## Ap4b1 AP-4 complex subunit beta-1, Mus musculus

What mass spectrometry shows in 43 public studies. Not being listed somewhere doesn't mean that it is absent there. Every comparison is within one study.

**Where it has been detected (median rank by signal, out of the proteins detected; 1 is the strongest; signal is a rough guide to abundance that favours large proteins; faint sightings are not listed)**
• reticulocytes; #960 of 2500 (1 study)
• quadriceps muscle; #1800 of 3100 (1 study)
• Th17 cells; #2000 of 3100 (1 study)
• NSC-34 cells; #2800 of 6300 (1 study)
• N9 microglia; #3000 of 6300 (1 study)
• cortical astrocytes; #3100 of 6500 (1 study)
• soleus muscle; #2800 of 4200 (1 study)
• diaphragm; #3600 of 6100 (1 study)
• hippocampus; #4100 of 7500 (2 studies, 2900 to 5300)
• tenocytes; #3700 of 6200 (1 study)
• heart; #3700 of 5900 (1 study)
• IMG microglial cells; #4300 of 7700 (2 studies, 4100 to 4500)
• striatum; #4300 of 7700 (2 studies, 3000 to 5600)
• spermatogonia; #4200 of 7300 (1 study)
• brain; #4800 of 9400 (3 studies, 3500 to 6100)
• hippocampal neurons; #4500 of 8000 (1 study)
• lung; #4500 of 7700 (2 studies, 2800 to 6100)
• round spermatids; #4300 of 7000 (1 study)
• retina; #4400 of 7300 (1 study)
• glomeruli; #5100 of 9700 (1 study)
• embryonic fibroblasts; #4800 of 8300 (4 studies, 4500 to 6100)
• B16 cells; #3900 of 5600 (1 study)
• testis; #4500 of 7200 (1 study)
• liver; #4200 of 6300 (4 studies, 2400 to 6300)
• spermatocytes; #4700 of 7000 (1 study)
• BV-2 cells; #5100 of 8100 (1 study)
• podocytes; #4900 of 7400 (1 study)
• C2C12 cells; #4900 of 7200 (1 study)
• primary neurons; #5600 of 9200 (1 study)
• Hepa 1-6 cells; #5300 of 7800 (1 study)
• blood progenitor cells; #5500 of 8300 (1 study)
• spinal cord macrophages; #5600 of 8400 (1 study)
• kidney; #6600 of 11000 (1 study)

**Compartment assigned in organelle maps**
• cytoplasm; liver

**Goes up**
• anti-IgM + IL-4 (40 h) vs naive, in B cells purified from lymph nodes of adult C57BL/6 mice: 1.6x (n=3)

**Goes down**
• Zbed6 knockout vs wild type, in C2C12 mouse myoblast cells: 1.5x
• wild-type C. rodentium-attached cells (6 dpi) vs uninfected, in EpCAM+ colonic epithelial cells sorted from distal colon of C57BL/6 mice: 1.4x (n=3)
• CRM12 C. rodentium-attached cells (6 dpi) vs uninfected, in EpCAM+ colonic epithelial cells sorted from distal colon of C57BL/6 mice: 1.4x (n=3)
• IgE and IL-4 vs untreated, in cultured primary mouse mast cells: 3x (n=4)
• IL-4 and IL-33 vs untreated, in cultured primary mouse mast cells: 2.2x (n=4)
• imiquimod with vehicle gel vs vehicle gel only, in back skin of adult mice: 2.2x (n=6)
• cold (5 °C) vs thermoneutral (30 °C), 3 weeks, in subcutaneous white adipose tissue of male C57BL/6J mice: 1.6x (n=5)